== LOC123151909 – GOLD domain-containing protein in Triticum aestivum ==

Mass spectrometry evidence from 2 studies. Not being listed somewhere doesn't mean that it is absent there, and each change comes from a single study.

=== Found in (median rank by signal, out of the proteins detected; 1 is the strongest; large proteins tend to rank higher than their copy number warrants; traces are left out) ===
- root: rank 1200 of 6100 (1 study)
- leaf: rank 1600 of 4100 (1 study)

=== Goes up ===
- leaves of hydroponically grown wheat seedlings (cultivar Leningradskaya 6) | drought (20% PEG-6000, 8 days) vs control | 1.4× (n=3)